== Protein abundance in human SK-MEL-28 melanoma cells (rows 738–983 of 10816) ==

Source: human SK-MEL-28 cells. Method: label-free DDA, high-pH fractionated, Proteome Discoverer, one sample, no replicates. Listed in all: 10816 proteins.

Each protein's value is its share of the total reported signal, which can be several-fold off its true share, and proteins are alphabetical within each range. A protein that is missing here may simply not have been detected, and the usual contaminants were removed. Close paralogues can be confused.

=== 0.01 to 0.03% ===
{"symbol": "ACAT1", "description": "Acetyl-CoA acetyltransferase, mitochondrial"}
{"symbol": "ACAT2", "description": "Acetyl-CoA acetyltransferase, cytosolic"}
{"symbol": "ACIN1", "description": "Apoptotic chromatin condensation inducer in the nucleus"}
{"symbol": "AFG3L2", "description": "Mitochondrial inner membrane m-AAA protease component AFG3L2"}
{"symbol": "AGL", "description": "Glycogen debranching enzyme"}
{"symbol": "AGPS", "description": "Alkyldihydroxyacetonephosphate synthase, peroxisomal"}
{"symbol": "AKR1B1", "description": "Aldo-keto reductase family 1 member B1"}
{"symbol": "ALDH1B1", "description": "Aldehyde dehydrogenase X, mitochondrial"}
{"symbol": "ALDH9A1", "description": "4-trimethylaminobutyraldehyde dehydrogenase"}
{"symbol": "AMPD2", "description": "AMP deaminase 2"}
{"symbol": "AP1B1", "description": "AP-1 complex subunit beta-1"}
{"symbol": "AP2M1", "description": "AP-2 complex subunit mu"}
{"symbol": "AP3B1", "description": "AP-3 complex subunit beta-1"}
{"symbol": "AP3D1", "description": "AP-3 complex subunit delta-1"}
{"symbol": "APEH", "description": "Acylamino-acid-releasing enzyme"}
{"symbol": "ARHGEF1", "description": "Rho guanine nucleotide exchange factor 1"}
{"symbol": "ARPC4", "description": "Actin-related protein 2/3 complex subunit 4"}
{"symbol": "ATP5PB", "description": "ATP synthase peripheral stalk subunit b, mitochondrial"}
{"symbol": "ATP6V1E1", "description": "V-type proton ATPase subunit E 1"}
{"symbol": "ATP6V1H", "description": "V-type proton ATPase subunit H"}
{"symbol": "ATXN2L", "description": "Ataxin-2-like protein"}
{"symbol": "BAG3", "description": "BAG family molecular chaperone regulator 3"}
{"symbol": "BPNT1", "description": "3'(2'),5'-bisphosphate nucleotidase 1"}
{"symbol": "BSG", "description": "Basigin"}
{"symbol": "BUB3", "description": "Mitotic checkpoint protein BUB3"}
{"symbol": "C21orf33", "description": "Glutamine amidotransferase-like class 1 domain-containing protein 3B, mitochondrial"}
{"symbol": "CAPNS1", "description": "Calpain small subunit 1"}
{"symbol": "CAPRIN1", "description": "Caprin-1"}
{"symbol": "CARHSP1", "description": "Calcium-regulated heat-stable protein 1"}
{"symbol": "CASP1", "description": "Caspase-1"}
{"symbol": "CAST", "description": "Calpastatin"}
{"symbol": "CAVIN1", "description": "Caveolae-associated protein 1"}
{"symbol": "CBR3", "description": "Carbonyl reductase [NADPH] 3"}
{"symbol": "CCDC50", "description": "Coiled-coil domain-containing protein 50"}
{"symbol": "CD63", "description": "CD63 antigen"}
{"symbol": "CDC42", "description": "Cell division control protein 42 homolog"}
{"symbol": "CDC5L", "description": "Cell division cycle 5-like protein"}
{"symbol": "CDK2", "description": "Cyclin-dependent kinase 2"}
{"symbol": "CDV3", "description": "Protein CDV3 homolog"}
{"symbol": "CEACAM1", "description": "Cell adhesion molecule CEACAM1"}
{"symbol": "CEBPZ", "description": "CCAAT/enhancer-binding protein zeta"}
{"symbol": "CHD4", "description": "Chromodomain-helicase-DNA-binding protein 4"}
{"symbol": "CHMP4B", "description": "Charged multivesicular body protein 4b"}
{"symbol": "CKAP5", "description": "Cytoskeleton-associated protein 5"}
{"symbol": "CLINT1", "description": "Clathrin interactor 1"}
{"symbol": "CLIP1", "description": "CAP-Gly domain-containing linker protein 1"}
{"symbol": "CLUH", "description": "Clustered mitochondria protein homolog"}
{"symbol": "CNPY2", "description": "Protein canopy homolog 2"}
{"symbol": "COPS4", "description": "COP9 signalosome complex subunit 4"}
{"symbol": "CPNE3", "description": "Copine-3"}
{"symbol": "CPOX", "description": "Oxygen-dependent coproporphyrinogen-III oxidase, mitochondrial"}
{"symbol": "CPSF6", "description": "Cleavage and polyadenylation specificity factor subunit 6"}
{"symbol": "CRTAP", "description": "Cartilage-associated protein"}
{"symbol": "CRYZ", "description": "Quinone oxidoreductase"}
{"symbol": "CSNK2A1", "description": "Casein kinase II subunit alpha"}
{"symbol": "CTSZ", "description": "Cathepsin Z"}
{"symbol": "CUL1", "description": "Cullin-1"}
{"symbol": "CYB5R1", "description": "NADH-cytochrome b5 reductase 1"}
{"symbol": "DBI", "description": "Acyl-CoA-binding protein"}
{"symbol": "DDX18", "description": "ATP-dependent RNA helicase DDX18"}
{"symbol": "DDX23", "description": "Probable ATP-dependent RNA helicase DDX23"}
{"symbol": "DDX27", "description": "Probable ATP-dependent RNA helicase DDX27"}
{"symbol": "DDX39B", "description": "Spliceosome RNA helicase DDX39B"}
{"symbol": "DDX42", "description": "ATP-dependent RNA helicase DDX42"}
{"symbol": "DECR1", "description": "2,4-dienoyl-CoA reductase [(3E)-enoyl-CoA-producing], mitochondrial"}
{"symbol": "DHX30", "description": "ATP-dependent RNA helicase DHX30"}
{"symbol": "DNAJA1", "description": "DnaJ homolog subfamily A member 1"}
{"symbol": "DNAJC7", "description": "DnaJ homolog subfamily C member 7"}
{"symbol": "DNAJC8", "description": "DnaJ homolog subfamily C member 8"}
{"symbol": "DNMT1", "description": "DNA (cytosine-5)-methyltransferase 1"}
{"symbol": "DOCK7", "description": "Dedicator of cytokinesis protein 7"}
{"symbol": "DTX3L", "description": "E3 ubiquitin-protein ligase DTX3L"}
{"symbol": "DYNC1I2", "description": "Cytoplasmic dynein 1 intermediate chain 2"}
{"symbol": "DYNC1LI1", "description": "Cytoplasmic dynein 1 light intermediate chain 1"}
{"symbol": "EBNA1BP2", "description": "Probable rRNA-processing protein EBP2"}
{"symbol": "ECHS1", "description": "Enoyl-CoA hydratase, mitochondrial"}
{"symbol": "ECPAS", "description": "Proteasome adapter and scaffold protein ECM29"}
{"symbol": "EDRF1", "description": "Erythroid differentiation-related factor 1"}
{"symbol": "EHD1", "description": "EH domain-containing protein 1"}
{"symbol": "EIF3F", "description": "Eukaryotic translation initiation factor 3 subunit F"}
{"symbol": "EIF4A2", "description": "Eukaryotic initiation factor 4A-II"}
{"symbol": "EIF4G3", "description": "Eukaryotic translation initiation factor 4 gamma 3"}
{"symbol": "ELOC", "description": "Elongin-C"}
{"symbol": "EPB41L3", "description": "Band 4.1-like protein 3"}
{"symbol": "EWSR1", "description": "RNA-binding protein EWS"}
{"symbol": "FAH", "description": "Fumarylacetoacetase"}
{"symbol": "FAM120A", "description": "Constitutive coactivator of PPAR-gamma-like protein 1"}
{"symbol": "FDPS", "description": "Farnesyl pyrophosphate synthase"}
{"symbol": "FEN1", "description": "Flap endonuclease 1"}
{"symbol": "FHL2", "description": "Four and a half LIM domains protein 2"}
{"symbol": "GALNT2", "description": "Polypeptide N-acetylgalactosaminyltransferase 2"}
{"symbol": "GBA1", "description": "Lysosomal acid glucosylceramidase"}
{"symbol": "GDI1", "description": "Rab GDP dissociation inhibitor alpha"}
{"symbol": "GGH", "description": "Gamma-glutamyl hydrolase"}
{"symbol": "GIPC1", "description": "PDZ domain-containing protein GIPC1"}
{"symbol": "GLOD4", "description": "Glyoxalase domain-containing protein 4"}
{"symbol": "GNB1", "description": "Guanine nucleotide-binding protein G(I)/G(S)/G(T) subunit beta-1"}
{"symbol": "GNG12", "description": "Guanine nucleotide-binding protein G(I)/G(S)/G(O) subunit gamma-12"}
{"symbol": "GNS", "description": "N-acetylglucosamine-6-sulfatase"}
{"symbol": "GOLGA3", "description": "Golgin subfamily A member 3"}
{"symbol": "GOT1", "description": "Aspartate aminotransferase, cytoplasmic"}
{"symbol": "GSPT1", "description": "Eukaryotic peptide chain release factor GTP-binding subunit ERF3A"}
{"symbol": "GYG1", "description": "Glycogenin-1"}
{"symbol": "HAT1", "description": "Histone acetyltransferase type B catalytic subunit"}
{"symbol": "HCFC1", "description": "Host cell factor 1"}
{"symbol": "HEXA", "description": "Beta-hexosaminidase subunit alpha"}
{"symbol": "HNRNPDL", "description": "Heterogeneous nuclear ribonucleoprotein D-like"}
{"symbol": "HNRNPUL2", "description": "Heterogeneous nuclear ribonucleoprotein U-like protein 2"}
{"symbol": "IDH2", "description": "Isocitrate dehydrogenase [NADP], mitochondrial"}
{"symbol": "IDH3B", "description": "Isocitrate dehydrogenase [NAD] subunit beta, mitochondrial"}
{"symbol": "ILK", "description": "Scaffold protein ILK"}
{"symbol": "IMPA1", "description": "Inositol monophosphatase 1"}
{"symbol": "LPP", "description": "Lipoma-preferred partner"}
{"symbol": "LPXN", "description": "Leupaxin"}
{"symbol": "LRPAP1", "description": "Alpha-2-macroglobulin receptor-associated protein"}
{"symbol": "LRRFIP1", "description": "Leucine-rich repeat flightless-interacting protein 1"}
{"symbol": "LUZP1", "description": "Leucine zipper protein 1"}
{"symbol": "LYPLA2", "description": "Acyl-protein thioesterase 2"}
{"symbol": "MANF", "description": "Mesencephalic astrocyte-derived neurotrophic factor"}
{"symbol": "MAP2K2", "description": "Dual specificity mitogen-activated protein kinase kinase 2"}
{"symbol": "MAP7D1", "description": "MAP7 domain-containing protein 1"}
{"symbol": "MAT2B", "description": "Methionine adenosyltransferase 2 subunit beta"}
{"symbol": "MCCC2", "description": "Methylcrotonoyl-CoA carboxylase beta chain, mitochondrial"}
{"symbol": "MDN1", "description": "Midasin"}
{"symbol": "ME2", "description": "NAD-dependent malic enzyme, mitochondrial"}
{"symbol": "MICAL1", "description": "[F-actin]-monooxygenase MICAL1"}
{"symbol": "MRTO4", "description": "mRNA turnover protein 4 homolog"}
{"symbol": "MYL12B", "description": "Myosin regulatory light chain 12B"}
{"symbol": "MYL6", "description": "Myosin light polypeptide 6"}
{"symbol": "MYO1B", "description": "Unconventional myosin-Ib"}
{"symbol": "MYO1E", "description": "Unconventional myosin-Ie"}
{"symbol": "MYO5A", "description": "Unconventional myosin-Va"}
{"symbol": "MYO9B", "description": "Unconventional myosin-IXb"}
{"symbol": "NAA15", "description": "N-alpha-acetyltransferase 15, NatA auxiliary subunit"}
{"symbol": "NAP1L4", "description": "Nucleosome assembly protein 1-like 4"}
{"symbol": "NASP", "description": "Nuclear autoantigenic sperm protein"}
{"symbol": "NAXE", "description": "NAD(P)H-hydrate epimerase"}
{"symbol": "NCKAP1", "description": "Nck-associated protein 1"}
{"symbol": "NCLN", "description": "BOS complex subunit NCLN"}
{"symbol": "NDUFS2", "description": "NADH dehydrogenase [ubiquinone] iron-sulfur protein 2, mitochondrial"}
{"symbol": "NMT1", "description": "Glycylpeptide N-tetradecanoyltransferase 1"}
{"symbol": "NOC2L", "description": "Nucleolar complex protein 2 homolog"}
{"symbol": "NOLC1", "description": "Nucleolar and coiled-body phosphoprotein 1"}
{"symbol": "NPLOC4", "description": "Nuclear protein localization protein 4 homolog"}
{"symbol": "NUCB2", "description": "Nucleobindin-2"}
{"symbol": "NUDT21", "description": "Cleavage and polyadenylation specificity factor subunit 5"}
{"symbol": "NUP153", "description": "Nuclear pore complex protein Nup153"}
{"symbol": "NUP205", "description": "Nuclear pore complex protein Nup205"}
{"symbol": "NUP98", "description": "Nuclear pore complex protein Nup98-Nup96"}
{"symbol": "OXCT1", "description": "Succinyl-CoA:3-ketoacid coenzyme A transferase 1, mitochondrial"}
{"symbol": "P4HA1", "description": "Prolyl 4-hydroxylase subunit alpha-1"}
{"symbol": "PAFAH1B1", "description": "Platelet-activating factor acetylhydrolase IB subunit beta"}
{"symbol": "PC", "description": "Pyruvate carboxylase, mitochondrial"}
{"symbol": "PDCD11", "description": "Protein RRP5 homolog"}
{"symbol": "PDHA1", "description": "Pyruvate dehydrogenase E1 component subunit alpha, somatic form, mitochondrial"}
{"symbol": "PDIA5", "description": "Protein disulfide-isomerase A5"}
{"symbol": "PDLIM5", "description": "PDZ and LIM domain protein 5"}
{"symbol": "PES1", "description": "Pescadillo homolog"}
{"symbol": "PML", "description": "Protein PML"}
{"symbol": "PMPCA", "description": "Mitochondrial-processing peptidase subunit alpha"}
{"symbol": "PNPT1", "description": "Polyribonucleotide nucleotidyltransferase 1, mitochondrial"}
{"symbol": "POLR2A", "description": "DNA-directed RNA polymerase II subunit RPB1"}
{"symbol": "POLR2B", "description": "DNA-directed RNA polymerase II subunit RPB2"}
{"symbol": "PON2", "description": "Serum paraoxonase/arylesterase 2"}
{"symbol": "PRDX5", "description": "Peroxiredoxin-5, mitochondrial"}
{"symbol": "PREP", "description": "Prolyl endopeptidase"}
{"symbol": "PRKAR2A", "description": "cAMP-dependent protein kinase type II-alpha regulatory subunit"}
{"symbol": "PRMT5", "description": "Protein arginine N-methyltransferase 5"}
{"symbol": "PRPF6", "description": "Pre-mRNA-processing factor 6"}
{"symbol": "PRRC2C", "description": "Protein PRRC2C"}
{"symbol": "PSMA2", "description": "Proteasome subunit alpha type-2"}
{"symbol": "PSMA3", "description": "Proteasome subunit alpha type-3"}
{"symbol": "PSMB2", "description": "Proteasome subunit beta type-2"}
{"symbol": "PSMD12", "description": "26S proteasome non-ATPase regulatory subunit 12"}
{"symbol": "PSMD4", "description": "26S proteasome non-ATPase regulatory subunit 4"}
{"symbol": "PSMD5", "description": "26S proteasome non-ATPase regulatory subunit 5"}
{"symbol": "PXN", "description": "Paxillin"}
{"symbol": "PYCR1", "description": "Pyrroline-5-carboxylate reductase 1, mitochondrial"}
{"symbol": "RAB14", "description": "Ras-related protein Rab-14"}
{"symbol": "RAB27A", "description": "Ras-related protein Rab-27A"}
{"symbol": "RAB32", "description": "Ras-related protein Rab-32"}
{"symbol": "RAB3GAP1", "description": "Rab3 GTPase-activating protein catalytic subunit"}
{"symbol": "RBBP7", "description": "Histone-binding protein RBBP7"}
{"symbol": "RBM39", "description": "RNA-binding protein 39"}
{"symbol": "RDH11", "description": "Retinol dehydrogenase 11"}
{"symbol": "RECQL", "description": "ATP-dependent DNA helicase Q1"}
{"symbol": "REEP5", "description": "Receptor expression-enhancing protein 5"}
{"symbol": "RHOA", "description": "Transforming protein RhoA"}
{"symbol": "RNPEP", "description": "Aminopeptidase B"}
{"symbol": "RO60", "description": "RNA-binding protein RO60"}
{"symbol": "ROCK2", "description": "Rho-associated protein kinase 2"}
{"symbol": "RPL19", "description": "Large ribosomal subunit protein eL19"}
{"symbol": "RPS24", "description": "Small ribosomal subunit protein eS24"}
{"symbol": "RTRAF", "description": "RNA transcription, translation and transport factor protein"}
{"symbol": "SAE1", "description": "SUMO-activating enzyme subunit 1"}
{"symbol": "SCP2", "description": "Sterol carrier protein 2"}
{"symbol": "SCRN1", "description": "Secernin-1"}
{"symbol": "SEC23IP", "description": "SEC23-interacting protein"}
{"symbol": "SH3KBP1", "description": "SH3 domain-containing kinase-binding protein 1"}
{"symbol": "SLC25A24", "description": "Mitochondrial adenyl nucleotide antiporter SLC25A24"}
{"symbol": "SLC25A5", "description": "ADP/ATP translocase 2"}
{"symbol": "SLC25A6", "description": "ADP/ATP translocase 3"}
{"symbol": "SLC27A3", "description": "Long-chain fatty acid transport protein 3"}
{"symbol": "SMC1A", "description": "Structural maintenance of chromosomes protein 1A"}
{"symbol": "SNCA", "description": "Alpha-synuclein"}
{"symbol": "SNRPA1", "description": "U2 small nuclear ribonucleoprotein A'"}
{"symbol": "SNRPD2", "description": "Small nuclear ribonucleoprotein Sm D2"}
{"symbol": "SNRPD3", "description": "Small nuclear ribonucleoprotein Sm D3"}
{"symbol": "SNX3", "description": "Sorting nexin-3"}
{"symbol": "SPARC", "description": "SPARC"}
{"symbol": "SPECC1L", "description": "Cytospin-A"}
{"symbol": "SRP68", "description": "Signal recognition particle subunit SRP68"}
{"symbol": "SRSF3", "description": "Serine/arginine-rich splicing factor 3"}
{"symbol": "SRSF7", "description": "Serine/arginine-rich splicing factor 7"}
{"symbol": "SSRP1", "description": "FACT complex subunit SSRP1"}
{"symbol": "STMN1", "description": "Stathmin"}
{"symbol": "STXBP1", "description": "Syntaxin-binding protein 1"}
{"symbol": "SUCLG2", "description": "Succinate--CoA ligase [GDP-forming] subunit beta, mitochondrial"}
{"symbol": "SUPT6H", "description": "Transcription elongation factor SPT6"}
{"symbol": "SYNM", "description": "Synemin"}
{"symbol": "TBCB", "description": "Tubulin-folding cofactor B"}
{"symbol": "TECR", "description": "Very-long-chain enoyl-CoA reductase"}
{"symbol": "TIMM44", "description": "Mitochondrial import inner membrane translocase subunit TIM44"}
{"symbol": "TMF1", "description": "TATA element modulatory factor"}
{"symbol": "TMPO", "description": "Lamina-associated polypeptide 2, isoform alpha"}
{"symbol": "TMX1", "description": "Thioredoxin-related transmembrane protein 1"}
{"symbol": "TNC", "description": "Tenascin"}
{"symbol": "TNPO1", "description": "Transportin-1"}
{"symbol": "TOMM70", "description": "Mitochondrial import receptor subunit TOM70"}
{"symbol": "TOR1AIP1", "description": "Torsin-1A-interacting protein 1"}
{"symbol": "TPM3", "description": "Tropomyosin alpha-3 chain"}
{"symbol": "TRA2B", "description": "Transformer-2 protein homolog beta"}
{"symbol": "TRIM25", "description": "E3 ubiquitin/ISG15 ligase TRIM25"}
{"symbol": "TRIM4", "description": "E3 ubiquitin-protein ligase TRIM4"}
{"symbol": "UBE2M", "description": "NEDD8-conjugating enzyme Ubc12"}
{"symbol": "UBTF", "description": "Nucleolar transcription factor 1"}
{"symbol": "UFD1", "description": "Ubiquitin recognition factor in ER-associated degradation protein 1"}
{"symbol": "UMPS", "description": "Uridine 5'-monophosphate synthase"}
{"symbol": "UNC45A", "description": "Protein unc-45 homolog A"}
{"symbol": "UROD", "description": "Uroporphyrinogen decarboxylase"}
{"symbol": "USP5", "description": "Ubiquitin carboxyl-terminal hydrolase 5"}
{"symbol": "USP7", "description": "Ubiquitin carboxyl-terminal hydrolase 7"}
{"symbol": "VAPA", "description": "Vesicle-associated membrane protein-associated protein A"}
{"symbol": "YWHAB", "description": "14-3-3 protein beta/alpha"}
{"symbol": "ZC3HAV1", "description": "Zinc finger CCCH-type antiviral protein 1"}
{"symbol": "ZNF326", "description": "DBIRD complex subunit ZNF326"}